Homo sapiens ESRRA (Steroid hormone receptor ERR1)

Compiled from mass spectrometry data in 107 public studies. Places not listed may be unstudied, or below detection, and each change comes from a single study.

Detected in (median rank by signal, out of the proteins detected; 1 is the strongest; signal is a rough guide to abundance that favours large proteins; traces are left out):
* KM12 cells — no. 2300 of 6700 (1 study)
* NCI-H660 cells — no. 2800 of 9500 (1 study)
* Panc-1 cells — no. 2800 of 6900 (2 studies, 590 to 5100)
* 22Rv1 cells — no. 3000 of 7300 (1 study)
* K029A cells — no. 2800 of 6300 (1 study)
* MelJuSo cells — no. 2900 of 6700 (1 study)
* SU.86.86 cells — no. 3300 of 7900 (1 study)
* KYSE-270 cells — no. 3500 of 8300 (1 study)
* LNCaP cells — no. 3300 of 7400 (2 studies, 2600 to 4100)
* germinal vesicle oocytes — no. 3100 of 6000 (1 study)
* A431 cells — no. 3800 of 7900 (1 study)
* colorectal cancer organoids — no. 3600 of 6400 (1 study)
* PSN1 cells — no. 4300 of 8900 (1 study)
* OV231 cells — no. 3900 of 7200 (1 study)
* SK-MEL-147 cells — no. 4200 of 8000 (1 study)
* K562 cells — no. 4000 of 7000 (8 studies, middle half 3600 to 4400)
* SK-BR-3 cells — no. 3600 of 5600 (1 study)
* OVCAR-3 cells — no. 4500 of 8700 (2 studies, 3600 to 5400)
* prostate cancer cells — no. 4500 of 8400 (2 studies, 4000 to 5100)
* CD4+ T cells — no. 4500 of 7700 (1 study)
* OE33 cells — no. 3800 of 5500 (1 study)
* intestinal organoid monolayers (Homo sapiens with microbial community) — no. 4100 of 6300 (1 study)
* HEK293T cells — no. 4500 of 7600 (6 studies, 3500 to 6700)
* HaCaT cells (Homo sapiens with Human alphaherpesvirus 1) — no. 3900 of 5800 (1 study)
* A375R cells — no. 3900 of 5600 (1 study)
* T-REx-293 cells — no. 4900 of 8900 (1 study)
* MCF7 cells — no. 4600 of 7800 (1 study)
* HEK293 cells — no. 4800 of 8300 (8 studies, middle half 4400 to 5100)
* HAP1 cells — no. 4900 of 8500 (3 studies, 4400 to 5000)
* LNCaP AI cells — no. 4400 of 6700 (1 study)
* VCaP cells — no. 4500 of 7100 (1 study)
* Huh7 cells — no. 5500 of 10000 (2 studies, 3600 to 7300)
* TT cells — no. 4800 of 8100 (1 study)
* A375 cells — no. 4600 of 7100 (4 studies, 3700 to 5400)
* induced pluripotent stem cells — no. 4900 of 7700 (2 studies, 4800 to 4900)
* iPSC-derived cardiomyocytes — no. 6000 of 11000 (1 study)
* SK-MEL-2 cells — no. 5100 of 8000 (1 study)
* U2OS cells — no. 5300 of 8300 (2 studies, 5100 to 5400)
* LS1034 cells — no. 5100 of 7900 (1 study)
* PC-3 cells — no. 5300 of 8300 (2 studies)
* MDA-MB-468 cells — no. 6000 of 11000 (1 study)
* melanoma cells — no. 5000 of 7400 (1 study)
* cancer cell lines — no. 5100 of 7300 (1 study)
* NCI-H1975 cells — no. 5300 of 7900 (1 study)
* MCF10A cells — no. 5200 of 7400 (3 studies, 2600 to 6100)
* HaCaT cells — no. 5500 of 8400 (3 studies, 3500 to 6100)
* OPM-2 cells — no. 5500 of 8100 (1 study)
* HT-1080 cells — no. 5700 of 8500 (2 studies, 5400 to 6000)
* LP-1 cells — no. 5600 of 8100 (1 study)
* MDA-MB-231 cells — no. 6000 of 9400 (3 studies, 5100 to 6300)
* SW1463 cells — no. 5800 of 8600 (1 study)
* HCT116 cells — no. 6600 of 11000 (1 study)
* trophectoderm-like cells — no. 5900 of 8600 (1 study)
* SK-MEL-28 cells — no. 6700 of 11000 (1 study)
* MIA PaCa-2 cells — no. 6000 of 8600 (1 study)
* 1321N1 cells — no. 7000 of 11000 (1 study)

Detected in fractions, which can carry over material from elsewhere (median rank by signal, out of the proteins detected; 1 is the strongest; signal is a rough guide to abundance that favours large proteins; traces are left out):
* IMR-90 cells, insoluble fraction — no. 1400 of 7300 (1 study)

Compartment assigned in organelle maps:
* nucleus — NCI-H2009 cells, NCI-H727 cells, HEK293 cells, SGBS preadipocytes
* nucleus, including speckles — HCC827 cells, MCF7 cells, NCI-H322 cells

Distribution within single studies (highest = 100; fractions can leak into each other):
* upper aerodigestive tract cancer cell lines 100, urinary tract cancer cells 68, esophagus cancer cell lines 65, pancreas cancer cell lines 65, down to bone cancer cell lines 29
* HCC1569 cells 100, HCC1954 cells 91, SK-BR-3 cells 87, HCC1187 cells 64, down to BT-549 cells 37
* SUM149PT cells 100, MCF7 cells 68, T47D cells 55, BT-20 cells 53, down to HCC1143 cells 37
* SU.86.86 cells 100, KYSE-270 cells 90, TT cells 38, COR-L24 cells 13
* A431 cells 100, K562 cells 81, SK-MEL-147 cells 73, MCF7 cells 68, down to Jurkat cells 21

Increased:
* FBL knockdown vs scrambled control, 96 h, in cultured human cells: 1.3× (n=3)
* hypoxia (1% O2, 1 week) vs normoxia (21% O2), in human HEK293 wild-type cells: 1.8× (n=3)
* DMAC1 knockout vs wild type, in human HEK293T cells: 1.6× (n=3)
* NDUFB10 knockout vs wild type, in human HEK293T cells: 1.7× (n=3)
* MERS-CoV infection (24 h) vs mock, in human Huh7 hepatoma cells: 2.5× (n=3)
* replicative senescent vs proliferative cells, in human IMR90 lung fibroblasts: 1.6× (n=4)
* day 7 of differentiation vs day 0 iPSCs, in human Ff-I01 iPSCs differentiated into hepatocyte-like cells in 2D culture: 1.6× (n=3)
* basal-out suspension culture vs Matrigel culture, both in differentiation medium for 6 days, in human jejunal enteroids derived from adult stem cells: 2.9× (n=4)
* chronic BRAF-inhibitor resistant vs parental, both DMSO-treated, in human K029A melanoma cells: 1.4× (n=3)
* stimulation (anti-CD3/CD28, IL-12, IL-18, 18 h) vs IL-2 only, in IL-2 expanded human MAIT cells isolated from blood and cultured: 1.9× (n=4)

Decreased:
* CR-1-31-B (10 nM, 36 h) vs DMSO, in human A375 melanoma cells: 5× (n=4)
* SARS-CoV-2 infection (24 h) vs mock, in human Calu-3 cells: 1.4× (n=3)
* covalent PIN1 inhibitor CL41 vs DMSO, in cultured human cells: 1.7× (n=2)
* covalent PIN1 inhibitor CL71 vs DMSO, in cultured human cells: 1.5× (n=2)
* Torin vs DMSO, in cultured human cells (FamC set): 1.7× (n=4)
* Torin vs DMSO, in cultured human cells (FamB set): 1.6× (n=4)
* 5 µM FRB56 vs untreated, in patient-derived GNS166 glioma stem cells cultured as adherent neural stem cell cultures: 2.8× (n=4)
* indisulam (24 h) vs DMSO, in human HCT116 cells: 2× (n=6)
* chronic heat stress 39 °C for 1 day vs 37 °C, Hsp90α knockout, in human HEK293T cells: 1.6× (n=3)
* chronic heat stress 39 °C for 4 days vs 37 °C, Hsp90α knockout, in human HEK293T cells: 2.1× (n=3)
* chronic heat stress 39 °C for 4 days vs 37 °C, Hsp90β knockout, in human HEK293T cells: 1.7× (n=3)
* FBXO31 D334N vs wild-type FBXO31, both induced with Shield-1 for 12 h, in FBXO31-knockout human HEK293T cells carrying Shield-1-inducible DD-FLAG-FBXO31: 1.3× (n=3)
* venetoclax-azacitidine resistant subline vs parental, in human HL-60 acute myeloid leukemia cells: 1.6× (n=4)
* DMAG-17 (3 days) vs untreated, in proliferative early-passage human IMR90 lung fibroblasts: quantified only in untreated (n=3)
* serum starvation (0.01% FBS, 1 day) vs complete medium, in proliferative early-passage human IMR90 lung fibroblasts: quantified only in untreated (n=3)
* day 1 vs day 0 of neuronal differentiation, in H9 human embryonic stem cells differentiating into induced neurons by NGN2 induction: 1.5× (n=2)
* day 4 vs day 0 of neuronal differentiation, in H9 human embryonic stem cells differentiating into induced neurons by NGN2 induction: 1.4× (n=2)
* day 8 vs day 0 of neuronal differentiation, in H9 human embryonic stem cells differentiating into induced neurons by NGN2 induction: 1.3× (n=2)
* day 7 of neuronal induction vs undifferentiated iPSCs, in human iPSC-derived cells carrying doxycycline-inducible NGN2, cultured feeder-free: quantified only in iPSC (n=3)
* iPSC-derived endothelial cells (day 21) vs undifferentiated iPSCs, in human iPSC-derived endothelial cells vs human induced pluripotent stem cells: 4.4× (n=3)
* 10 nM R1881 vs ethanol vehicle, in human LNCaP cells grown in charcoal-stripped serum medium: 2.2× (n=3)
* compound T (48 h) vs DMSO, in human LNCaP cells: 2.7× (n=3)
* TGF-β1 (10 days) vs untreated, in human MCF10A cells: 1.7× (n=2)
* long-term estrogen-deprived (LTED) cells in their own estrogen-free medium vs parental cells in normal medium, in human MCF7 breast cancer cells: 2.1× (n=3)
* CD44 siRNA knockdown vs control, in human MDA-MB-231 breast cancer cells: 1.4× (n=3)
* WEHI-092 (6 h) vs DMSO, in human MDA-MB-231 breast cancer cells: 2.1× (n=5)
* E14 (1 µM, 18 h) vs DMSO, in human MM.1S multiple myeloma cells: 1.9× (n=4)
* IFN-γ (48 h) vs no IFN-γ, both with negative control siRNA, in human NCI-H1944 lung adenocarcinoma cells: 1.4× (n=3)
* IFN-γ (24 h) vs no IFN-γ, both with PTP4A1 siRNA, in human NCI-H1944 lung adenocarcinoma cells: 1.4× (n=3)
* IFN-γ (48 h) vs no IFN-γ, both with PTP4A1 siRNA, in human NCI-H1944 lung adenocarcinoma cells: 1.4× (n=3)
* compound T (48 h) vs DMSO, in human NCI-H660 cells: 1.6× (n=3)
* wheldone (1 µM, 24 h) vs DMSO, in human OVCAR3 ovarian cancer cells: 1.5× (n=3)
* RMC-7977 (24 h) vs DMSO, in human PANC-1 pancreatic cancer cells: 1.7× (n=3)
* RMC-7977 (168 h) vs DMSO, in human PANC-1 pancreatic cancer cells: 2.3× (n=3)
* differentiated vs undifferentiated, wild type, in human SH-SY5Y neuroblastoma cells: 4.7× (n=3)
* differentiation for 10 days vs undifferentiated, wild type, in human SH-SY5Y neuroblastoma cells: 2.6× (n=3)
* hypoxia vs normoxia, both at pH 6.4, in human SW1222 colorectal cancer cells: 2.1× (n=3)
* 2% DMSO vs N2B27 medium without DMSO, in human naive pluripotent stem cells differentiated in 2D culture toward trophectoderm: 1.8×

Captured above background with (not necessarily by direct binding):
* anti-Protrudin immunoprecipitation vs no-antibody control, in immunoprecipitates from DSP-crosslinked human HCT116 cells: quantified only in Protrudin IP (n=3)
* H1.2 pull-down vs empty beads, in Strep-Tactin pull-downs from human HEK293T cell lysate: quantified only in H1.2 (n=3)
* anti-ER pull-down vs rabbit IgG, both DMSO-treated, in RIME pull-downs from human MCF7 cells: quantified only in ER DMSO (n=4)
* anti-ER pull-down vs rabbit IgG, both Nutlin-treated, in RIME pull-downs from human MCF7 cells: quantified only in ER Nutlin (n=4)
* anti-ZNF768 antibody pull-down vs anti-Pes1 control antibody pull-down, in anti-immunoprecipitates from human Raji cells: 2.7× (n=3)
* SUMO2/3 pull-down vs IgG control pull-down, vehicle-treated, in RIME chromatin pull-downs from human VCaP cells: 13× (n=3)